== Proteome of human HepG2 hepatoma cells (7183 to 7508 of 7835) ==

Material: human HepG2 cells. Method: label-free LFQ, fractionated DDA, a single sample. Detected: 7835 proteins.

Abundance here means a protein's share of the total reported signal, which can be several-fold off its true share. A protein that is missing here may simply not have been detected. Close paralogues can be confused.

Gene	Accession	Description	Share (ppm)
UVSSA	Q2YD98	UV-stimulated scaffold protein A	1
C1orf53	Q5VUE5	Uncharacterized protein C1orf53	1
SNTA1	Q13424	Alpha-1-syntrophin	1
FBXW4	P57775	F-box/WD repeat-containing protein 4	1
FIGN	Q5HY92	Fidgetin	1
UPRT	Q96BW1	Uracil phosphoribosyltransferase homolog	1
LCMT2	O60294	tRNA wybutosine-synthesizing protein 4	1
SYTL1	Q8IYJ3	Synaptotagmin-like protein 1	1
PIGX	Q8TBF5	GPI alpha-1,4-mannosyltransferase I, stabilizing subunit	1
RFNG	Q9Y644	Beta-1,3-N-acetylglucosaminyltransferase radical fringe	1
C15orf61	A6NNL5	Uncharacterized protein C15orf61	1
MPDU1	O75352	Mannose-P-dolichol utilization defect 1 protein	1
AP5S1	Q9NUS5	AP-5 complex subunit sigma-1	1
RAD51C	O43502	DNA repair protein RAD51 homolog 3	1
DLC1	Q96QB1	Rho GTPase-activating protein 7	1
LENG9	A0A087WVD1	Leukocyte receptor cluster member 9	1
CHCHD7	Q9BUK0	Coiled-coil-helix-coiled-coil-helix domain-containing protein 7	1
ARL5B	Q96KC2	ADP-ribosylation factor-like protein 5B	1
SLC43A2	Q8N370	Large neutral amino acids transporter small subunit 4	1
BTBD2	Q9BX70	BTB/POZ domain-containing protein 2	1
ZNF655	Q8N720	Zinc finger protein 655	1
ACTMAP	Q5BKX5	Actin maturation protease	1
TRAPPC10	P48553	Trafficking protein particle complex subunit 10	1
ZBTB34	Q8NCN2	Zinc finger and BTB domain-containing protein 34	1
POLL	Q9UGP5	DNA polymerase lambda	1
LRP8	Q14114	Low-density lipoprotein receptor-related protein 8	1
CHD9	Q3L8U1	Chromodomain-helicase-DNA-binding protein 9	1
ACY3	Q96HD9	N-acyl-aromatic-L-amino acid amidohydrolase (carboxylate-forming)	1
C2CD4C	Q8TF44	C2 calcium-dependent domain-containing protein 4C	1
TBC1D8	O95759	TBC1 domain family member 8	1
ALKBH8	Q96BT7	tRNA (carboxymethyluridine(34)-5-O)-methyltransferase ALKBH8	1
TGIF1	Q15583	Homeobox protein TGIF1	1
KCTD21	Q4G0X4	BTB/POZ domain-containing protein KCTD21	1
SNX21	Q969T3	Sorting nexin-21	1
TMEM186	Q96B77	Transmembrane protein 186	1
CENPN	Q96H22	Centromere protein N	1
RNF11	Q9Y3C5	RING finger protein 11	1
ZFYVE27	Q5T4F4	Protrudin	0.99
ATP13A2	Q9NQ11	Polyamine-transporting ATPase 13A2	0.99
SLC35A1	P78382	CMP-sialic acid transporter	0.99
KLHL21	Q9UJP4	Kelch-like protein 21	0.99
RNF167	Q9H6Y7	E3 ubiquitin-protein ligase RNF167	0.99
TSPAN4	O14817	Tetraspanin-4	0.99
NATD1	Q8N6N6	Protein NATD1	0.99
CCDC167	Q9P0B6	Coiled-coil domain-containing protein 167	0.99
GTF3A	Q92664	Transcription factor IIIA	0.99
SLC9A7	Q96T83	Sodium/hydrogen exchanger 7	0.99
RNF169	Q8NCN4	E3 ubiquitin-protein ligase RNF169	0.99
CYTH2	Q99418	Cytohesin-2	0.99
FZR1	Q9UM11	Fizzy-related protein homolog	0.98
RILP	Q96NA2	Rab-interacting lysosomal protein	0.98
ANXA9	O76027	Annexin A9	0.98
NCOA1	Q15788	Nuclear receptor coactivator 1	0.98
AMZ2	Q86W34	Archaemetzincin-2	0.98
PIAS2	O75928	E3 SUMO-protein ligase PIAS2	0.97
PYGO2	Q9BRQ0	Pygopus homolog 2	0.97
RAD9A	Q99638	Cell cycle checkpoint control protein RAD9A	0.97
ZC3H3	Q8IXZ2	Zinc finger CCCH domain-containing protein 3	0.97
ST3GAL2	Q16842	CMP-N-acetylneuraminate-beta-galactosamide-alpha-2,3-sialyltransferase 2	0.97
KSR1	Q8IVT5	Kinase suppressor of Ras 1	0.97
CD99L2	Q8TCZ2	CD99 antigen-like protein 2	0.97
UBASH3B	Q8TF42	Ubiquitin-associated and SH3 domain-containing protein B	0.97
PCMTD1	Q96MG8	Protein-L-isoaspartate O-methyltransferase domain-containing protein 1	0.96
FAT2	Q9NYQ8	Protocadherin Fat 2	0.96
GOLM1	Q8NBJ4	Golgi membrane protein 1	0.96
PLEKHA8	Q96JA3	Pleckstrin homology domain-containing family A member 8	0.96
NAAA	Q02083	N-acylethanolamine-hydrolyzing acid amidase	0.96
KMT5A	Q9NQR1	N-lysine methyltransferase KMT5A	0.96
ASXL1	Q8IXJ9	Polycomb group protein ASXL1	0.95
MBP	P02686	Myelin basic protein	0.95
JADE2	Q9NQC1	E3 ubiquitin-protein ligase Jade-2	0.95
NDEL1	A0A1G4P1I6		0.95
ADIPOR2	Q86V24	Adiponectin receptor protein 2	0.95
INO80B	Q9C086	INO80 complex subunit B	0.95
NAALAD2	Q9Y3Q0	N-acetylated-alpha-linked acidic dipeptidase 2	0.95
LCORL	Q8N3X6	Ligand-dependent nuclear receptor corepressor-like protein	0.95
PPM1D	O15297	Protein phosphatase 1D	0.95
MBTPS2	O43462	Membrane-bound transcription factor site-2 protease	0.94
PHF20	Q9BVI0	PHD finger protein 20	0.94
TLCD4	Q96MV1	TLC domain-containing protein 4	0.94
LRRC58	Q96CX6	Leucine-rich repeat-containing protein 58	0.94
DOLK	Q9UPQ8	Dolichol kinase	0.94
TRIM2	Q9C040	Tripartite motif-containing protein 2	0.94
B4E2V3	B4E2V3	non-specific serine/threonine protein kinase	0.93
GCKR	Q14397	Glucokinase regulatory protein	0.93
CDC42EP2	O14613	Cdc42 effector protein 2	0.93
RGCC	Q9H4X1	Regulator of cell cycle RGCC	0.93
AP5B1	Q2VPB7	AP-5 complex subunit beta-1	0.93
KMT2E	Q8IZD2	Inactive histone-lysine N-methyltransferase 2E	0.93
DPY19L4	Q7Z388	Probable C-mannosyltransferase DPY19L4	0.93
RNF187	Q5TA31	E3 ubiquitin-protein ligase RNF187	0.93
GPBP1	Q86WP2	Vasculin	0.93
TRIM3	O75382	Tripartite motif-containing protein 3	0.92
SNAPC2	Q13487	snRNA-activating protein complex subunit 2	0.92
NAV1	Q8NEY1	Neuron navigator 1	0.92
BCOR	Q6W2J9	BCL-6 corepressor	0.92
TNRC6A	Q8NDV7	Trinucleotide repeat-containing gene 6A protein	0.92
CNKSR3	Q6P9H4	Connector enhancer of kinase suppressor of ras 3	0.92
STK33	Q9BYT3	Serine/threonine-protein kinase 33	0.92
DENND11	A4D1U4	DENN domain-containing protein 11	0.92
CAPN5	O15484	Calpain-5	0.92
CEP97	Q8IW35	Centrosomal protein of 97 kDa	0.91
AGAP1	E7EUN2	Arf-GAP with GTPase, ANK repeat and PH domain-containing protein 1	0.91
CNTROB	Q8N137	Centrobin	0.91
KLF5	Q13887	Krueppel-like factor 5	0.91
CD40	P25942	Tumor necrosis factor receptor superfamily member 5	0.91
MAP2K5	Q13163	Dual specificity mitogen-activated protein kinase kinase 5	0.91
SREK1IP1	Q8N9Q2	Protein SREK1IP1	0.91
ZMAT5	Q9UDW3	Zinc finger matrin-type protein 5	0.91
MRPL52	Q86TS9	Large ribosomal subunit protein mL52	0.91
KLHDC3	Q9BQ90	Kelch domain-containing protein 3	0.9
ERCC6	Q03468	DNA excision repair protein ERCC-6	0.9
BCL6	P41182	B-cell lymphoma 6 protein	0.9
RAF1	P04049	RAF proto-oncogene serine/threonine-protein kinase	0.9
MAPDA	Q6DHV7	N6-Methyl-AMP deaminase	0.9
CERS1	P27544	Ceramide synthase 1	0.9
UBN1	Q9NPG3	Ubinuclein-1	0.9
TINF2	Q9BSI4	TERF1-interacting nuclear factor 2	0.9
SAMD4B	Q5PRF9	Protein Smaug homolog 2	0.89
EDEM1	Q92611	ER degradation-enhancing alpha-mannosidase-like protein 1	0.89
DYNC1I1	O14576	Cytoplasmic dynein 1 intermediate chain 1	0.89
AKAP5	P24588	A-kinase anchor protein 5	0.89
SNAPC3	Q92966	snRNA-activating protein complex subunit 3	0.89
PLEKHB2	Q96CS7	Pleckstrin homology domain-containing family B member 2	0.89
KDELR3	O43731	ER lumen protein-retaining receptor 3	0.89
SNX16	P57768	Sorting nexin-16	0.88
Mgu	P10746	Uroporphyrinogen-III synthase	0.88
PLEKHA3	Q9HB20	Pleckstrin homology domain-containing family A member 3	0.88
DUSP22	Q9NRW4	Dual specificity protein phosphatase 22	0.88
LDAF1	I3L288	Lipid droplet assembly factor 1	0.88
CCNA2	P20248	Cyclin-A2	0.88
POGK	Q9P215	Pogo transposable element with KRAB domain	0.88
PRPF40B	Q6NWY9	Pre-mRNA-processing factor 40 homolog B	0.88
SLF2	Q8IX21	SMC5-SMC6 complex localization factor protein 2	0.88
PIEZO2	Q9H5I5	Piezo-type mechanosensitive ion channel component 2	0.88
CDK18	Q07002	Cyclin-dependent kinase 18	0.88
TTC8	Q8TAM2	Tetratricopeptide repeat protein 8	0.87
CEP20	Q96NB1	Centrosomal protein 20	0.87
INTS15	Q96N11	Integrator complex subunit 15	0.87
KIAA1549	Q9HCM3	UPF0606 protein KIAA1549	0.87
ZFP37	Q9Y6Q3	Zinc finger protein 37 homolog	0.87
SLC2A13	Q96QE2	Proton myo-inositol cotransporter	0.87
ZNF706	Q9Y5V0	Zinc finger protein 706	0.87
TRAK1	Q9UPV9	Trafficking kinesin-binding protein 1	0.87
FBXW9	Q5XUX1	F-box/WD repeat-containing protein 9	0.87
WDR25	Q64LD2	WD repeat-containing protein 25	0.86
MIGA2	Q7L4E1	Mitoguardin 2	0.86
TNFAIP8	O95379	Tumor necrosis factor alpha-induced protein 8	0.86
AMD1	P17707	S-adenosylmethionine decarboxylase proenzyme	0.86
PKMYT1	Q99640	Membrane-associated tyrosine- and threonine-specific cdc2-inhibitory kinase	0.86
DCUN1D4	Q92564	DCN1-like protein 4	0.85
FBXO42	Q6P3S6	F-box only protein 42	0.85
LRP11	Q86VZ4	Low-density lipoprotein receptor-related protein 11	0.85
CAB39L	Q9H9S4	Calcium-binding protein 39-like	0.85
IDUA	P35475	Alpha-L-iduronidase	0.85
GPC1	P35052	Glypican-1	0.85
UBXN2B	Q14CS0	UBX domain-containing protein 2B	0.85
ADAT1	Q9BUB4	tRNA-specific adenosine deaminase 1	0.85
SPRED1	Q7Z699	Sprouty-related, EVH1 domain-containing protein 1	0.85
TM7SF3	Q9NS93	Transmembrane 7 superfamily member 3	0.85
ABCA1	O95477	Phospholipid-transporting ATPase ABCA1	0.85
E2F6	O75461	Transcription factor E2F6	0.85
MAN2A2	P49641	Alpha-mannosidase 2x	0.84
OGDHL	Q9ULD0	2-oxoglutarate dehydrogenase-like, mitochondrial	0.84
TRPT1	Q86TN4	tRNA 2'-phosphotransferase 1	0.84
HSF2	Q03933	Heat shock factor protein 2	0.84
SIMC1	Q8NDZ2	SUMO-interacting motif-containing protein 1	0.84
DEPDC7	Q96QD5	DEP domain-containing protein 7	0.84
SAV1	Q9H4B6	Protein salvador homolog 1	0.84
TECPR1	Q7Z6L1	Tectonin beta-propeller repeat-containing protein 1	0.84
KBTBD7	Q8WVZ9	Kelch repeat and BTB domain-containing protein 7	0.84
ZBTB33	Q86T24	Transcriptional regulator Kaiso	0.84
USP20	Q9Y2K6	Ubiquitin carboxyl-terminal hydrolase 20	0.84
HOMER2	Q9NSB8	Homer protein homolog 2	0.84
SCYL3	X6RHX1	Protein-associating with the carboxyl-terminal domain of ezrin	0.84
C14orf93	Q9H972	Uncharacterized protein C14orf93	0.83
PDSS1	Q5T2R2	All trans-polyprenyl-diphosphate synthase PDSS1	0.83
DGKZ	Q13574	Diacylglycerol kinase zeta	0.83
ZSCAN25	Q6NSZ9	Zinc finger and SCAN domain-containing protein 25	0.83
MICALL2	Q8IY33	MICAL-like protein 2	0.83
DUS4L	O95620	tRNA-dihydrouridine(20a/20b) synthase [NAD(P)+]-like	0.82
PPIP5K1	Q6PFW1	Inositol hexakisphosphate and diphosphoinositol-pentakisphosphate kinase 1	0.82
GDPGP1	Q6ZNW5	GDP-D-glucose phosphorylase 1	0.82
IFT52	Q9Y366	Intraflagellar transport protein 52 homolog	0.82
NFIA	Q12857	Nuclear factor 1 A-type	0.82
ZNF146	Q15072	Zinc finger protein OZF	0.81
ZBTB21	Q9ULJ3	Zinc finger and BTB domain-containing protein 21	0.81
SH2B3	Q9UQQ2	SH2B adapter protein 3	0.81
SGMS1	Q86VZ5	Phosphatidylcholine:ceramide cholinephosphotransferase 1	0.81
DEPDC5	O75140	GATOR1 complex protein DEPDC5	0.81
RNF146	Q9NTX7	E3 ubiquitin-protein ligase RNF146	0.81
CEP78	Q5JTW2	Centrosomal protein of 78 kDa	0.81
CKS2	P33552	Cyclin-dependent kinases regulatory subunit 2	0.81
MAD2L2	Q9UI95	Mitotic spindle assembly checkpoint protein MAD2B	0.81
TYRO3	Q06418	Tyrosine-protein kinase receptor TYRO3	0.8
CTDSP2	O14595	Carboxy-terminal domain RNA polymerase II polypeptide A small phosphatase 2	0.8
ZNF174	Q15697	Zinc finger protein 174	0.8
FBXW8	Q8N3Y1	F-box/WD repeat-containing protein 8	0.8
TBC1D8B	Q0IIM8	TBC1 domain family member 8B	0.8
SNX19	Q92543	Sorting nexin-19	0.8
EVL	Q9UI08	Ena/VASP-like protein	0.8
MPV17L2	Q567V2	Mpv17-like protein 2	0.8
MAST2	Q6P0Q8	Microtubule-associated serine/threonine-protein kinase 2	0.8
IL1R1	P14778	Interleukin-1 receptor type 1	0.8
CEP290	O15078	Centrosomal protein of 290 kDa	0.8
ZNF440	Q8IYI8	Zinc finger protein 440	0.8
PCGF1	Q9BSM1	Polycomb group RING finger protein 1	0.8
KDM1B	Q8NB78	Lysine-specific histone demethylase 2	0.79
AP5M1	Q9H0R1	AP-5 complex subunit mu-1	0.79
RFFL	Q8WZ73	E3 ubiquitin-protein ligase rififylin	0.79
PABIR1	Q96E09	PPP2R1A-PPP2R2A-interacting phosphatase regulator 1	0.79
ZBED3	Q96IU2	Zinc finger BED domain-containing protein 3	0.79
DIXDC1	Q155Q3	Dixin	0.79
IFI30	P13284	Gamma-interferon-inducible lysosomal thiol reductase	0.79
ZNF710	Q8N1W2	Zinc finger protein 710	0.79
PTPN3	P26045	Tyrosine-protein phosphatase non-receptor type 3	0.79
PEX10	O60683	Peroxisome biogenesis factor 10	0.79
GATA4	P43694	Transcription factor GATA-4	0.78
XYLT2	Q9H1B5	Xylosyltransferase 2	0.78
TAF13	Q15543	Transcription initiation factor TFIID subunit 13	0.78
SASS6	Q6UVJ0	Spindle assembly abnormal protein 6 homolog	0.78
ZDHHC14	Q8IZN3	Palmitoyltransferase ZDHHC14	0.78
TEP1	Q99973	Telomerase protein component 1	0.78
F4ZW66	F4ZW66	NF110b	0.77
TNFAIP8L1	Q8WVP5	Tumor necrosis factor alpha-induced protein 8-like protein 1	0.77
ZNF3	P17036	Zinc finger protein 3	0.77
DGKE	P52429	Diacylglycerol kinase epsilon	0.77
GNAZ	P19086	Guanine nucleotide-binding protein G(z) subunit alpha	0.77
REL	Q04864	Proto-oncogene c-Rel	0.77
MFSD8	Q8NHS3	Major facilitator superfamily domain-containing protein 8	0.77
MMS22L	Q6ZRQ5	Protein MMS22-like	0.77
PITPNM2	Q9BZ72	Membrane-associated phosphatidylinositol transfer protein 2	0.77
KDM4B	O94953	Lysine-specific demethylase 4B	0.77
MYO9A	B2RTY4	Unconventional myosin-IXa	0.76
KCTD2	Q14681	BTB/POZ domain-containing protein KCTD2	0.76
UBE3B	Q7Z3V4	Ubiquitin-protein ligase E3B	0.76
FIZ1	Q96SL8	Flt3-interacting zinc finger protein 1	0.76
ARMCX5	Q6P1M9	Armadillo repeat-containing X-linked protein 5	0.76
POLR3GL	Q9BT43	DNA-directed RNA polymerase III subunit RPC7-like	0.76
COQ4	Q9Y3A0	Ubiquinone biosynthesis protein COQ4 homolog, mitochondrial	0.76
KIF15	Q9NS87	Kinesin-like protein KIF15	0.76
DAGLA	Q9Y4D2	Diacylglycerol lipase-alpha	0.76
PRR5	P85299	Proline-rich protein 5	0.76
ABCG2	Q9UNQ0	Broad substrate specificity ATP-binding cassette transporter ABCG2	0.75
KIAA0513	O60268	Uncharacterized protein KIAA0513	0.75
SARAF	Q96BY9	Store-operated calcium entry-associated regulatory factor	0.75
PTPRU	Q92729	Receptor-type tyrosine-protein phosphatase U	0.74
XRCC3	O43542	DNA repair protein XRCC3	0.74
CCNB2	O95067	G2/mitotic-specific cyclin-B2	0.74
CPLX1	O14810	Complexin-1	0.74
RAB11FIP3	X6RFI8	Rab11 family-interacting protein 3	0.74
CELSR1	Q9NYQ6	Cadherin EGF LAG seven-pass G-type receptor 1	0.74
FOXQ1	Q9C009	Forkhead box protein Q1	0.74
RCBTB1	Q8NDN9	RCC1 and BTB domain-containing protein 1	0.74
UBL3	O95164	Ubiquitin-like protein 3	0.74
ESCO1	Q5FWF5	N-acetyltransferase ESCO1	0.73
CBX6	O95503	Chromobox protein homolog 6	0.73
BCL9L	Q86UU0	B-cell CLL/lymphoma 9-like protein	0.73
PLSCR3	Q9NRY6	Phospholipid scramblase 3	0.73
TSPYL2	Q9H2G4	Testis-specific Y-encoded-like protein 2	0.72
CPNE2	Q96FN4	Copine-2	0.72
MCL1	Q07820	Induced myeloid leukemia cell differentiation protein Mcl-1	0.72
LATS1	O95835	Serine/threonine-protein kinase LATS1	0.72
CDCA3	Q99618	Cell division cycle-associated protein 3	0.72
BBS2	Q9BXC9	BBSome complex member BBS2	0.72
FPGT	O14772	Fucose-1-phosphate guanylyltransferase	0.72
USP12	O75317	Ubiquitin carboxyl-terminal hydrolase 12	0.72
APC	P25054	Adenomatous polyposis coli protein	0.71
BCL9	O00512	B-cell CLL/lymphoma 9 protein	0.71
AEBP2	Q6ZN18	Zinc finger protein AEBP2	0.71
KMT5C	Q86Y97	Histone-lysine N-methyltransferase KMT5C	0.71
USP1	O94782	Ubiquitin carboxyl-terminal hydrolase 1	0.71
TAF9B	Q9HBM6	Transcription initiation factor TFIID subunit 9B	0.7
CPLANE1	Q9H799	Ciliogenesis and planar polarity effector 1	0.7
SMOC1	Q9H4F8	SPARC-related modular calcium-binding protein 1	0.7
GRAMD1A	Q96CP6	Protein Aster-A	0.7
BTN3A2	P78410	Butyrophilin subfamily 3 member A2	0.7
ARSD	P51689	Arylsulfatase D	0.7
DHX32	Q7L7V1	Putative pre-mRNA-splicing factor ATP-dependent RNA helicase DHX32	0.7
BEND7	Q8N7W2	BEN domain-containing protein 7	0.7
COBL	O75128	Protein cordon-bleu	0.69
ORAI1	Q96D31	Calcium release-activated calcium channel protein 1	0.69
PAM	P19021	Peptidyl-glycine alpha-amidating monooxygenase	0.69
GMEB1	Q9Y692	Glucocorticoid modulatory element-binding protein 1	0.69
PEX3	P56589	Peroxisomal biogenesis factor 3	0.69
Q6ZWC0	Q6ZWC0	cDNA FLJ41343 fis, clone BRAWH2001973	0.69
UBE3D	Q7Z6J8	E3 ubiquitin-protein ligase E3D	0.69
CENPI	Q92674	Centromere protein I	0.69
CINP	Q9BW66	Cyclin-dependent kinase 2-interacting protein	0.69
RPGRIP1L	Q68CZ1	Protein fantom	0.69
FYN	P06241	Tyrosine-protein kinase Fyn	0.69
ADNP2	Q6IQ32	Activity-dependent neuroprotector homeobox protein 2	0.69
NAT9	Q9BTE0	Alpha/beta-tubulin-N-acetyltransferase 9	0.69
ZNF696	Q9H7X3	Zinc finger protein 696	0.69
PCNX3	Q9H6A9	Pecanex-like protein 3	0.68
RGPD8	O14715	RANBP2-like and GRIP domain-containing protein 8	0.68
ABTB3	A6QL63	Ankyrin repeat- and BTB/POZ domain-containing protein 3	0.68
CCNB1	P14635	G2/mitotic-specific cyclin-B1	0.68
NFX1	Q12986	Transcriptional repressor NF-X1	0.68
ZNF195	O14628	Zinc finger protein 195	0.68
SZT2	Q5T011	KICSTOR complex protein SZT2	0.68
ZFP1	Q6P2D0	Zinc finger protein 1 homolog	0.68
TBPL1	P62380	TATA box-binding protein-like 1	0.68
ZBTB38	Q8NAP3	Zinc finger and BTB domain-containing protein 38	0.67
TIGD1	Q96MW7	Tigger transposable element-derived protein 1	0.67
ING2	Q9H160	Inhibitor of growth protein 2	0.67
DOT1L	Q8TEK3	Histone-lysine N-methyltransferase, H3 lysine-79 specific	0.67
ENC1	O14682	Ectoderm-neural cortex protein 1	0.67
DIPK1A	Q5T7M9	Divergent protein kinase domain 1A	0.67
FGD1	P98174	FYVE, RhoGEF and PH domain-containing protein 1	0.67
ZSCAN26	Q16670	Zinc finger and SCAN domain-containing protein 26	0.67
HACE1	Q8IYU2	E3 ubiquitin-protein ligase HACE1	0.67
KNL1	Q8NG31	Outer kinetochore KNL1 complex subunit KNL1	0.67
MED26	O95402	Mediator of RNA polymerase II transcription subunit 26	0.66
SLBP	Q14493	Histone RNA hairpin-binding protein	0.66
ZBTB43	O43298	Zinc finger and BTB domain-containing protein 43	0.66
KLHL9	Q9P2J3	Kelch-like protein 9	0.66
CENPA	P49450	Histone H3-like centromeric protein A	0.66
IMMP2L	Q96T52	Mitochondrial inner membrane protease subunit 2	0.66
ZRANB3	Q5FWF4	DNA annealing helicase and endonuclease ZRANB3	0.66
MLLT6	P55198	Protein AF-17	0.66
SLC35E2B/SLC35E2A	P0CK96	Solute carrier family 35 member E2B	0.66
CHIC2	Q9UKJ5	Cysteine-rich hydrophobic domain-containing protein 2	0.66
ABTB1	Q969K4	Ankyrin repeat and BTB/POZ domain-containing protein 1	0.66
ALMS1	Q8TCU4	Centrosome-associated protein ALMS1	0.65
DOP1A	Q5JWR5	Protein DOP1A	0.65